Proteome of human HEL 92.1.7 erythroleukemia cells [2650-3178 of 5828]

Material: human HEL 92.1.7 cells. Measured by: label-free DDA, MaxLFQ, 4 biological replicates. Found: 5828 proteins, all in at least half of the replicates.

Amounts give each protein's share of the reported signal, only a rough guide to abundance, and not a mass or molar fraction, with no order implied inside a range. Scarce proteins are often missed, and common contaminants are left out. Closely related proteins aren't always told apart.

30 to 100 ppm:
* AASS, Alpha-aminoadipic semialdehyde synthase, mitochondrial
* ABCB7, Iron-sulfur clusters transporter ABCB7, mitochondrial
* ABHD16A, Phosphatidylserine lipase ABHD16A
* ACOT9, Acyl-coenzyme A thioesterase 9, mitochondrial
* ACTR8, Actin-related protein 8
* ADPGK, ADP-dependent glucokinase
* AGPAT5, 1-acyl-sn-glycerol-3-phosphate acyltransferase epsilon
* ALG5, Dolichyl-phosphate beta-glucosyltransferase
* ALKBH2, DNA oxidative demethylase ALKBH2
* ANXA6, Annexin
* APOBEC3C, DNA dC->dU-editing enzyme APOBEC-3C
* ARID1B, AT-rich interactive domain-containing protein 1B
* ARIH1, E3 ubiquitin-protein ligase ARIH1
* ARL6IP4, ADP-ribosylation factor-like protein 6-interacting protein 4
* ARMC8, Armadillo repeat-containing protein 8
* ARPC1A, Actin-related protein 2/3 complex subunit 1A
* ARPP19, cAMP-regulated phosphoprotein 19
* ARRB2, Beta-arrestin-2
* ASAP1, Arf-GAP with SH3 domain, ANK repeat and PH domain-containing protein 1
* ASCC2, Activating signal cointegrator 1 complex subunit 2
* ASF1A, Histone chaperone ASF1A
* ASNS, Asparagine synthetase [glutamine-hydrolyzing]
* ATP6V0A2, V-type proton ATPase 116 kDa subunit a 2
* ATP7B, Copper-transporting ATPase 2
* BAG5, BAG family molecular chaperone regulator 5
* BLM, RecQ-like DNA helicase BLM
* BRCC3, Lys-63-specific deubiquitinase BRCC36
* BUB1, Mitotic checkpoint serine/threonine-protein kinase BUB1
* BUD31, Protein BUD31 homolog
* C19orf53, Leydig cell tumor 10 kDa protein homolog
* C8orf33, UPF0488 protein C8orf33
* CA13, Carbonic anhydrase 13
* CARHSP1, Calcium-regulated heat-stable protein 1
* CARS2, Probable cysteine--tRNA ligase, mitochondrial
* CASP4, Caspase-4
* CBL, E3 ubiquitin-protein ligase CBL
* CCDC137, Coiled-coil domain-containing protein 137
* CCDC22, Coiled-coil domain-containing protein 22
* CCDC25, Coiled-coil domain-containing protein 25
* CCDC43, Coiled-coil domain-containing protein 43
* CCNK, Cyclin-K
* CD33, Myeloid cell surface antigen CD33
* CD82, CD82 antigen
* CDC23, Cell division cycle protein 23 homolog
* CDK4, Cyclin-dependent kinase 4
* CDK9, Cyclin-dependent kinase 9
* CENPV, Centromere protein V
* CEP350, Centrosome-associated protein 350
* CERT1, Ceramide transfer protein
* CFDP1, Craniofacial development protein 1
* CGGBP1, CGG triplet repeat-binding protein 1
* CHAF1A, Chromatin assembly factor 1 subunit A
* CHAF1B, Chromatin assembly factor 1 subunit B
* CHEK1, Serine/threonine-protein kinase Chk1
* CHID1, Chitinase domain-containing protein 1
* CIT, Citron Rho-interacting kinase
* CKS1B, Cyclin-dependent kinases regulatory subunit 1
* CLCC1, Chloride channel CLIC-like protein 1
* CLTCL1, Clathrin heavy chain 2
* COX6A1, Cytochrome c oxidase subunit 6A1, mitochondrial
* CTDP1, RNA polymerase II subunit A C-terminal domain phosphatase
* DAD1, Dolichyl-diphosphooligosaccharide--protein glycosyltransferase subunit DAD1
* DCP1A, mRNA-decapping enzyme 1A
* DDX3Y, ATP-dependent RNA helicase DDX3Y
* DDX41, Probable ATP-dependent RNA helicase DDX41
* DENND4A, C-myc promoter-binding protein
* DENR, Density-regulated protein
* DGKA, Diacylglycerol kinase alpha
* DHPS, Deoxyhypusine synthase
* DHX8, ATP-dependent RNA helicase DHX8
* DMAC1, Distal membrane-arm assembly complex protein 1
* DOHH, Deoxyhypusine hydroxylase
* DPH5, Diphthine methyl ester synthase
* DPP9, Dipeptidyl peptidase 9
* DYRK1A, Dual specificity tyrosine-phosphorylation-regulated kinase 1A
* E9PSI1, Transmembrane 9 superfamily member
* EED, Polycomb protein EED
* EI24, Etoposide-induced protein 2.4 homolog
* EIPR1, EARP and GARP complex-interacting protein 1
* ELF1, ETS-related transcription factor Elf-1
* ELP2, Elongator complex protein 2
* ELP3, Elongator complex protein 3
* EML2, Echinoderm microtubule-associated protein-like 2
* EML3, Echinoderm microtubule-associated protein-like 3
* ERC1, ELKS/Rab6-interacting/CAST family member 1
* ERGIC1, Endoplasmic reticulum-Golgi intermediate compartment protein 1
* ERGIC3, Endoplasmic reticulum-Golgi intermediate compartment protein 3
* ERLIN1, Erlin-1
* ETFDH, Electron transfer flavoprotein-ubiquinone oxidoreductase, mitochondrial
* EXOSC3, Exosome complex component RRP40
* EXOSC5, Exosome complex component RRP46
* EXOSC7, Exosome complex component RRP42
* EXOSC9, Exosome complex component RRP45
* EZH2, Histone-lysine N-methyltransferase EZH2
* FADS1, Acyl-CoA (8-3)-desaturase
* FAM98A, Protein FAM98A
* FASTKD2, FAST kinase domain-containing protein 2, mitochondrial
* FKBP15, FK506-binding protein 15
* FOXK1, Forkhead box protein K1
* FTO, Alpha-ketoglutarate-dependent dioxygenase FTO
* FUCA1, Tissue alpha-L-fucosidase
* FXN, Frataxin, mitochondrial
* GALNT7, N-acetylgalactosaminyltransferase 7
* GATA1, Erythroid transcription factor
* GID8, Glucose-induced degradation protein 8 homolog
* GMDS, GDP-mannose 4,6 dehydratase
* GNB2, Guanine nucleotide-binding protein G(I)/G(S)/G(T) subunit beta-2
* GNPDA1, Glucosamine-6-phosphate deaminase 1
* GNS, N-acetylglucosamine-6-sulfatase
* GOLIM4, Golgi integral membrane protein 4
* GPSM3, G-protein-signaling modulator 3
* GPX1, Glutathione peroxidase 1
* GSK3B, Glycogen synthase kinase-3 beta
* GTF2E1, General transcription factor IIE subunit 1
* GTF3C2, General transcription factor 3C polypeptide 2
* GTF3C3, General transcription factor 3C polypeptide 3
* HAX1, HCLS1-associated protein X-1
* HDHD2, Haloacid dehalogenase-like hydrolase domain-containing protein 2
* HECTD1, E3 ubiquitin-protein ligase HECTD1
* HEXB, Beta-hexosaminidase subunit beta
* HEXIM1, Protein HEXIM1
* HIKESHI, Protein Hikeshi
* HIRIP3, HIRA-interacting protein 3
* HLA-B, HLA class I histocompatibility antigen, B alpha chain
* HPF1, Histone PARylation factor 1
* HS2ST1, Heparan sulfate 2-O-sulfotransferase 1
* IDH3G, Isocitrate dehydrogenase [NAD] subunit gamma, mitochondrial
* IFT25, Intraflagellar transport protein 25 homolog
* IKBKG, NF-kappa-B essential modulator
* IKZF1, DNA-binding protein Ikaros
* ILVBL, 2-hydroxyacyl-CoA lyase 2
* IMP3, U3 small nucleolar ribonucleoprotein protein IMP3
* INTS14, Integrator complex subunit 14
* ISOC2, Isochorismatase domain-containing protein 2
* ITPR2, Inositol 1,4,5-trisphosphate-gated calcium channel ITPR2
* JAK1, Tyrosine-protein kinase JAK1
* KCMF1, E3 ubiquitin-protein ligase KCMF1
* KCNAB2, Voltage-gated potassium channel subunit beta-2
* KDM2A, Lysine-specific demethylase 2A
* KIF22, Kinesin-like protein KIF22
* KIN, DNA/RNA-binding protein KIN17
* KMT2D, Histone-lysine N-methyltransferase 2D
* KRAS, GTPase KRas
* KSR1, Kinase suppressor of Ras 1
* LAMTOR3, Ragulator complex protein LAMTOR3
* LDB1, LIM domain-binding protein 1
* LEMD3, Inner nuclear membrane protein Man1
* LIN28B, Protein lin-28 homolog B
* LMCD1, LIM and cysteine-rich domains protein 1
* LSM14B, Protein LSM14 homolog B
* LSM7, U6 snRNA-associated Sm-like protein LSm7
* LTBP1, Latent-transforming growth factor beta-binding protein 1
* MAK16, Protein MAK16 homolog
* MAPKAPK2, MAP kinase-activated protein kinase 2
* MARK2, Serine/threonine-protein kinase MARK2
* MAX, Protein max
* MCRIP1, Mapk-regulated corepressor-interacting protein 1
* MED1, Mediator of RNA polymerase II transcription subunit 1
* MFN2, Mitofusin-2
* MGST1, Microsomal glutathione S-transferase 1
* MIER1, Mesoderm induction early response protein 1
* MIPEP, Mitochondrial intermediate peptidase
* MLH1, DNA mismatch repair protein Mlh1
* MLKL, Mixed lineage kinase domain-like protein
* MLLT11, Protein AF1q
* MMUT, Methylmalonyl-CoA mutase, mitochondrial
* MON2, Protein MON2 homolog
* MRPL11, Large ribosomal subunit protein uL11m
* MRPL14, Large ribosomal subunit protein uL14m
* MRPL17, Large ribosomal subunit protein bL17m
* MRPL43, Large ribosomal subunit protein mL43
* MRPL50, Large ribosomal subunit protein mL50
* MRPL57, Large ribosomal subunit protein mL63
* MRPS25, Small ribosomal subunit protein mS25
* MRPS28, Small ribosomal subunit protein bS1m
* MRPS30, Large ribosomal subunit protein mL65
* MRPS35, Small ribosomal subunit protein mS35
* MSTO1, Protein misato homolog 1
* MT-CO1, Cytochrome c oxidase subunit 1
* MVD, Diphosphomevalonate decarboxylase
* NCBP3, Nuclear cap-binding protein subunit 3
* NCDN, Neurochondrin
* NCKAP1, Nck-associated protein 1
* NCOA5, Nuclear receptor coactivator 5
* NCOR2, Nuclear receptor corepressor 2
* NDUFA2, NADH dehydrogenase [ubiquinone] 1 alpha subcomplex subunit 2
* NDUFAF3, NADH dehydrogenase [ubiquinone] 1 alpha subcomplex assembly factor 3
* NDUFAF7, Protein arginine methyltransferase NDUFAF7, mitochondrial
* NDUFB11, NADH dehydrogenase [ubiquinone] 1 beta subcomplex subunit 11, mitochondrial
* NDUFS8, NADH dehydrogenase [ubiquinone] iron-sulfur protein 8, mitochondrial
* NFKB2, Nuclear factor NF-kappa-B p100 subunit
* NIPSNAP1, Protein NipSnap homolog 1
* NIPSNAP3A, Protein NipSnap homolog 3A
* NIT1, Deaminated glutathione amidase
* NMI, N-myc-interactor
* NOL8, Nucleolar protein 8
* NPTN, Neuroplastin
* NSA2, Ribosome biogenesis protein NSA2 homolog
* NSUN5, 28S rRNA (cytosine-C(5))-methyltransferase
* NT5C, 5'(3')-deoxyribonucleotidase, cytosolic type
* NUBP2, Cytosolic Fe-S cluster assembly factor NUBP2
* NUDCD2, NudC domain-containing protein 2
* NUDT2, Bis(5'-nucleosyl)-tetraphosphatase [asymmetrical]
* NUF2, Kinetochore protein Nuf2
* NUP37, Nucleoporin Nup37
* ORC3, Origin recognition complex subunit 3
* OSTC, Oligosaccharyltransferase complex subunit OSTC
* OXR1, Oxidation resistance protein 1
* PAAF1, Proteasomal ATPase-associated factor 1
* PAK1IP1, p21-activated protein kinase-interacting protein 1
* PAPSS2, Bifunctional 3'-phosphoadenosine 5'-phosphosulfate synthase 2
* PAXBP1, PAX3- and PAX7-binding protein 1
* PEA15, Astrocytic phosphoprotein PEA-15
* PFDN4, Prefoldin subunit 4
* PHPT1, 14 kDa phosphohistidine phosphatase
* PHRF1, PHD and RING finger domain-containing protein 1
* PIGT, GPI-anchor transamidase component PIGT
* PIH1D1, PIH1 domain-containing protein 1
* PIK3R1, Phosphatidylinositol 3-kinase regulatory subunit alpha
* PITPNA, Phosphatidylinositol transfer protein alpha isoform
* PNKP, Bifunctional polynucleotide phosphatase/kinase
* POLA2, DNA polymerase alpha subunit B
* POLD2, DNA polymerase delta subunit 2
* POLE, DNA polymerase epsilon catalytic subunit A
* POLR1G, DNA-directed RNA polymerase I subunit RPA34
* PPCS, Phosphopantothenate--cysteine ligase
* PPM1B, Protein phosphatase 1B
* PPP1R14B, Protein phosphatase 1 regulatory subunit 14B
* PQBP1, Polyglutamine-binding protein 1
* PRMT3, Protein arginine N-methyltransferase 3
* PRXL2A, Peroxiredoxin-like 2A
* PTK2, Focal adhesion kinase 1
* PTPN12, Tyrosine-protein phosphatase non-receptor type 12
* PTRH2, Peptidyl-tRNA hydrolase 2, mitochondrial
* RAB27A, Ras-related protein Rab-27A
* RAB6B, Ras-related protein Rab-6B
* RABEP2, Rab GTPase-binding effector protein 2
* RAD18, E3 ubiquitin-protein ligase RAD18
* RAD23A, UV excision repair protein RAD23 homolog A
* RANBP3, Ran-binding protein 3
* RBM34, RNA-binding protein 34
* RBPMS2, RNA-binding protein with multiple splicing 2
* RCN2, Reticulocalbin-2
* RHOT1, Mitochondrial Rho GTPase 1
* RIDA, 2-iminobutanoate/2-iminopropanoate deaminase
* RING1, E3 ubiquitin-protein ligase RING1
* RLIG1, RNA ligase 1
* RMC1, Regulator of MON1-CCZ1 complex
* RPL26L1, Ribosomal protein uL24-like
* RPP30, Ribonuclease P protein subunit p30
* RSBN1L, Lysine-specific demethylase RSBN1L
* SAP130, Histone deacetylase complex subunit SAP130
* SAR1B, Small COPII coat GTPase SAR1B
* SASH3, SAM and SH3 domain-containing protein 3
* SCAMP1, Secretory carrier-associated membrane protein 1
* SCLY, Selenocysteine lyase
* SCYL2, SCY1-like protein 2
* SDCBP, Syntenin-1
* SEC24B, Protein transport protein Sec24B
* SEH1L, Nucleoporin SEH1
* SEL1L, Protein sel-1 homolog 1
* SHC1, SHC-transforming protein 1
* SIPA1, Signal-induced proliferation-associated protein 1
* SLC25A12, Electrogenic aspartate/glutamate antiporter SLC25A12, mitochondrial
* SLC29A1, Equilibrative nucleoside transporter 1
* SMAP2, Stromal membrane-associated protein 2
* SMARCAL1, SWI/SNF-related matrix-associated actin-dependent regulator of chromatin subfamily A-like protein 1
* SMARCD1, SWI/SNF-related matrix-associated actin-dependent regulator of chromatin subfamily D member 1
* SMIM1, Small integral membrane protein 1
* SMIM12, Small integral membrane protein 12
* SNX9, Sorting nexin-9
* SRBD1, S1 RNA-binding domain-containing protein 1
* SSR3, Translocon-associated protein subunit gamma
* STRN3, Striatin-3
* STRN4, Striatin-4
* STUB1, E3 ubiquitin-protein ligase CHIP
* STX12, Syntaxin-12
* STX4, Syntaxin-4
* SUZ12, Polycomb protein SUZ12
* SV2A, Synaptic vesicle glycoprotein 2A
* SYNE1, Nesprin-1
* TACC3, Transforming acidic coiled-coil-containing protein 3
* TACO1, Translational activator of cytochrome c oxidase 1
* TAP1, Antigen peptide transporter 1
* TBL2, Transducin beta-like protein 2
* TCF12, Transcription factor 12
* TELO2, Telomere length regulation protein TEL2 homolog
* THUMPD3, tRNA (guanine(6)-N(2))-methyltransferase THUMP3
* TIMMDC1, Complex I assembly factor TIMMDC1, mitochondrial
* TLE3, Transducin-like enhancer protein 3
* TM9SF4, Transmembrane 9 superfamily member 4
* TMED4, Transmembrane emp24 domain-containing protein 4
* TMED5, Transmembrane emp24 domain-containing protein 5
* TMEM126A, Transmembrane protein 126A
* TMEM9, Proton-transporting V-type ATPase complex assembly regulator TMEM9
* TNFAIP8, Tumor necrosis factor alpha-induced protein 8
* TOPBP1, DNA topoisomerase 2-binding protein 1
* TPMT, Thiopurine S-methyltransferase
* TRIM24, Transcription intermediary factor 1-alpha
* TRIP4, Activating signal cointegrator 1
* TTC27, Tetratricopeptide repeat protein 27
* TTF2, Transcription termination factor 2
* TTK, Dual specificity protein kinase TTK
* UAP1L1, UDP-N-acetylhexosamine pyrophosphorylase-like protein 1
* UBE2G2, Ubiquitin-conjugating enzyme E2 G2
* UBE3C, Ubiquitin-protein ligase E3C
* UBL5, Ubiquitin-like protein 5
* UBR7, Putative E3 ubiquitin-protein ligase UBR7
* UQCC1, Ubiquinol-cytochrome c reductase complex assembly factor 1
* UQCC2, Ubiquinol-cytochrome c reductase complex assembly factor 2
* URB2, Unhealthy ribosome biogenesis protein 2 homolog
* USP19, Ubiquitin carboxyl-terminal hydrolase 19
* USP47, Ubiquitin carboxyl-terminal hydrolase 47
* UTP25, U3 small nucleolar RNA-associated protein 25 homolog
* VAC14, Protein VAC14 homolog
* VAMP3, Vesicle-associated membrane protein 3
* VIPAS39, Spermatogenesis-defective protein 39 homolog
* VPS16, Vacuolar protein sorting-associated protein 16 homolog
* VPS28, Vacuolar protein sorting-associated protein 28 homolog
* VPS33B, Vacuolar protein sorting-associated protein 33B
* WASHC2A, WASH complex subunit 2A
* WASHC5, WASH complex subunit 5
* WIZ, Protein Wiz
* WRNIP1, ATPase WRNIP1
* XRCC4, DNA repair protein XRCC4
* XRN1, 5'-3' exoribonuclease 1
* YKT6, Synaptobrevin homolog YKT6
* ZBTB11, Zinc finger and BTB domain-containing protein 11
* ZC3H7A, Zinc finger CCCH domain-containing protein 7A
* ZHX2, Zinc fingers and homeoboxes protein 2
* ZNF143, Zinc finger protein 143
* ZNF385A, Zinc finger protein 385A
* ZNF622, Cytoplasmic 60S subunit biogenesis factor ZNF622
* ZNF787, Zinc finger protein 787
* ZNHIT6, Box C/D snoRNA protein 1

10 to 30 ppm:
* ACAA1, 3-ketoacyl-CoA thiolase, peroxisomal
* ACAP2, Arf-GAP with coiled-coil, ANK repeat and PH domain-containing protein 2
* ACYP1, Acylphosphatase-1
* ADISSP, Adipose-secreted signaling protein
* AK1, Adenylate kinase isoenzyme 1
* ANKFY1, Rabankyrin-5
* ANKLE2, Ankyrin repeat and LEM domain-containing protein 2
* ANKRD17, Ankyrin repeat domain-containing protein 17
* ANO10, Anoctamin-10
* AP3M1, AP-3 complex subunit mu-1
* APLP2, Amyloid beta precursor like protein 2
* ARL1, ADP-ribosylation factor-like protein 1
* ATP6V0D1, V-type proton ATPase subunit d 1
* ATP6V1F, V-type proton ATPase subunit F
* ATRIP, ATR-interacting protein
* AURKB, Aurora kinase B
* BRD8, Bromodomain-containing protein 8
* BUD13, BUD13 homolog
* C11orf54, Ester hydrolase C11orf54
* C1orf50, Uncharacterized protein C1orf50
* CAPN7, Calpain-7
* CBS, Cystathionine beta-synthase
* CCDC50, Coiled-coil domain-containing protein 50
* CCDC91, Coiled-coil domain-containing protein 91
* CDC123, Translation initiation factor eIF2 assembly protein
* CDC16, Cell division cycle protein 16 homolog
* CDCA8, Borealin
* CENPB, Major centromere autoantigen B
* CENPC, Centromere protein C
* CHD3, Chromodomain-helicase-DNA-binding protein 3
* CHD8, Chromodomain-helicase-DNA-binding protein 8
* CHP1, Calcineurin B homologous protein 1
* CHRAC1, Chromatin accessibility complex protein 1
* CHTF18, Chromosome transmission fidelity protein 18 homolog
* CIAO2B, Cytosolic iron-sulfur assembly component 2B
* CKAP2, Cytoskeleton-associated protein 2
* CLK3, Dual specificity protein kinase CLK3
* CLPTM1, Putative lipid scramblase CLPTM1
* COMMD4, COMM domain-containing protein 4
* COX7B, Cytochrome c oxidase subunit 7B, mitochondrial
* CPPED1, Serine/threonine-protein phosphatase CPPED1
* CPSF4, Cleavage and polyadenylation specificity factor subunit 4
* CRLF3, Cytokine receptor-like factor 3
* CTDSPL2, CTD small phosphatase-like protein 2
* CTSA, Lysosomal protective protein
* CUTC, Copper homeostasis protein cutC homolog
* CWF19L1, CWF19-like protein 1
* CXXC1, CXXC-type zinc finger protein 1
* CYB5R4, Cytochrome b5 reductase 4
* DBT, Lipoamide acyltransferase component of branched-chain alpha-keto acid dehydrogenase complex, mitochondrial
* DCTN3, Dynactin subunit 3
* DDAH2, Putative hydrolase DDAH2
* DDX55, ATP-dependent RNA helicase DDX55
* DERA, Deoxyribose-phosphate aldolase
* DHX37, Probable ATP-dependent RNA helicase DHX37
* DNAJC1, DnaJ homolog subfamily C member 1
* DNAJC10, DnaJ homolog subfamily C member 10
* DOK1, Docking protein 1
* DOK3, Docking protein 3
* DUSP12, Dual specificity protein phosphatase 12
* EHHADH, Peroxisomal bifunctional enzyme
* EMC8, ER membrane protein complex subunit 8
* ENAH, Protein enabled homolog
* EPN1, Epsin-1
* EXOSC2, Exosome complex component RRP4
* FAHD1, Oxaloacetate tautomerase FAHD1, mitochondrial
* FGD3, FYVE, RhoGEF and PH domain-containing protein 3
* FLAD1, FAD synthase
* FYTTD1, UAP56-interacting factor
* GABPB1, GA-binding protein subunit beta-1
* GAK, Cyclin-G-associated kinase
* GIPC1, PDZ domain-containing protein GIPC1
* GLRX, Glutaredoxin-1
* GNL3L, Guanine nucleotide-binding protein-like 3-like protein
* HDHD3, Haloacid dehalogenase-like hydrolase domain-containing protein 3
* HEATR5B, HEAT repeat-containing protein 5B
* HEBP2, Heme-binding protein 2
* HELLS, Lymphoid-specific helicase
* HMGN2, Non-histone chromosomal protein HMG-17
* HSF1, Heat shock factor protein 1
* INTS5, Integrator complex subunit 5
* IRF3, Interferon regulatory factor 3
* ISCU, Iron-sulfur cluster assembly enzyme ISCU
* KDM3A, Lysine-specific demethylase 3A
* LDAH, Lipid droplet-associated hydrolase
* LPCAT1, Lysophosphatidylcholine acyltransferase 1
* LRCH3, DISP complex protein LRCH3
* LRWD1, Leucine-rich repeat and WD repeat-containing protein 1
* LSM1, U6 snRNA-associated Sm-like protein LSm1
* MAP7D3, MAP7 domain-containing protein 3
* MARS2, Methionine--tRNA ligase, mitochondrial
* MAVS, Mitochondrial antiviral-signaling protein
* MBOAT7, Membrane-bound acylglycerophosphatidylinositol O-acyltransferase MBOAT7
* METTL3, N(6)-adenosine-methyltransferase catalytic subunit METTL3
* MIDEAS, Mitotic deacetylase-associated SANT domain protein
* MMAB, Corrinoid adenosyltransferase MMAB
* MPHOSPH8, M-phase phosphoprotein 8
* MRPL10, Large ribosomal subunit protein uL10m
* MRPL30, Large ribosomal subunit protein uL30m
* MRPL47, Large ribosomal subunit protein uL29m
* MRPL58, Large ribosomal subunit protein mL62
* MRPL9, Large ribosomal subunit protein bL9m
* MRPS18A, Large ribosomal subunit protein mL66
* MRPS24, Small ribosomal subunit protein uS3m
* MSI2, RNA-binding protein Musashi homolog 2
* NCBP2, Nuclear cap-binding protein subunit 2
* NDC1, Nucleoporin NDC1
* NDUFB3, NADH dehydrogenase [ubiquinone] 1 beta subcomplex subunit 3
* NDUFS5, NADH dehydrogenase [ubiquinone] iron-sulfur protein 5
* NEDD4, E3 ubiquitin-protein ligase NEDD4
* NEK7, Serine/threonine-protein kinase Nek7
* NENF, Neudesin
* NGLY1, Peptide-N(4)-(N-acetyl-beta-glucosaminyl)asparagine amidase
* NIF3L1, NIF3-like protein 1
* NT5C3A, Cytosolic 5'-nucleotidase 3A
* NUDT1, Oxidized purine nucleoside triphosphate hydrolase
* ORC4, Origin recognition complex subunit 4
* OSGEP, tRNA N6-adenosine threonylcarbamoyltransferase
* PANK4, 4'-phosphopantetheine phosphatase
* PAXX, Protein PAXX
* PFKFB4, 6-phosphofructo-2-kinase/fructose-2,6-bisphosphatase 4
* PIR, Pirin
* PLIN2, Perilipin-2
* PLK1, Serine/threonine-protein kinase PLK1
* PLOD2, Procollagen-lysine,2-oxoglutarate 5-dioxygenase 2
* POLR2I, DNA-directed RNA polymerase II subunit RPB9
* POLR2J/POLR2J2/POLR2J3, DNA-directed RNA polymerase II subunit RPB11-a
* PPFIA1, Liprin-alpha-1
* PPFIBP1, Liprin-beta-1
* PPP4C, Serine/threonine-protein phosphatase 4 catalytic subunit
* PRCC, Proline-rich protein PRCC
* PRKACA, cAMP-dependent protein kinase catalytic subunit alpha
* PRRC1, Protein PRRC1
* PTGR3, Prostaglandin reductase 3
* PTP4A2, Protein tyrosine phosphatase type IVA 2
* PYM1, Partner of Y14 and mago
* QPRT, Nicotinate-nucleotide pyrophosphorylase [carboxylating]
* QTRT2, Queuine tRNA-ribosyltransferase accessory subunit 2
* RAB34, Ras-related protein Rab-34
* RAB8B, Ras-related protein Rab-8B
* RABL3, Rab-like protein 3
* RAP2B, Ras-related protein Rap-2b
* RASA3, Ras GTPase-activating protein 3
* RBM5, RNA-binding protein 5
* RBMS1, RNA-binding motif, single-stranded-interacting protein 1
* REXO4, RNA exonuclease 4
* RIC8A, Chaperone Ric-8A
* RIOX2, Ribosomal oxygenase 2
* RNASEH2C, Ribonuclease H2 subunit C
* RNF126, E3 ubiquitin-protein ligase RNF126
* RNGTT, mRNA-capping enzyme
* SAAL1, Protein SAAL1
* SAP30BP, SAP30-binding protein
* SARG, Specifically androgen-regulated gene protein
* SCD, Stearoyl-CoA desaturase
* SCFD2, Sec1 family domain-containing protein 2
* SDF4, 45 kDa calcium-binding protein
* SEC24A, Protein transport protein Sec24A
* SHCBP1, SHC SH2 domain-binding protein 1
* SKA1, SKA complex subunit 1
* SKA3, Spindle and kinetochore-associated protein 3
* SLC25A19, Mitochondrial thiamine pyrophosphate carrier
* SLX9, Ribosome biogenesis protein SLX9 homolog
* SMC6, Structural maintenance of chromosomes protein 6
* SMYD5, Protein-lysine N-trimethyltransferase SMYD5
* SNF8, Vacuolar-sorting protein SNF8
* SPAG7, Sperm-associated antigen 7
* SPOUT1, 28S rRNA (uridine-N(3))-methyltransferase
* SSBP3, Single-stranded DNA-binding protein 3
* STAG1, Cohesin subunit SA-1
* STON2, Stonin-2
* STXBP5, Syntaxin-binding protein 5
* TANC1, Protein TANC1
* TBC1D23, TBC1 domain family member 23
* TES, Testin
* TEX264, Testis-expressed protein 264
* TFB2M, Dimethyladenosine transferase 2, mitochondrial
* TFR2, Transferrin receptor protein 2
* TNPO2, Transportin-2
* TP53RK, EKC/KEOPS complex subunit TP53RK
* TWF1, Twinfilin-1
* TXNRD2, Thioredoxin reductase 2, mitochondrial
* UBAP2, Ubiquitin-associated protein 2
* UGDH, UDP-glucose 6-dehydrogenase
* UTP11, Probable U3 small nucleolar RNA-associated protein 11
* VPS18, Vacuolar protein sorting-associated protein 18 homolog
* VPS33A, Vacuolar protein sorting-associated protein 33A
* VWA5A, von Willebrand factor A domain-containing protein 5A
* WDR48, WD repeat-containing protein 48
* WDR55, WD repeat-containing protein 55
* ZC3HAV1L, Zinc finger CCCH-type antiviral protein 1-like
* ZFAND6, AN1-type zinc finger protein 6
* ZFPM1, Zinc finger protein ZFPM1
* ZNF148, Zinc finger protein 148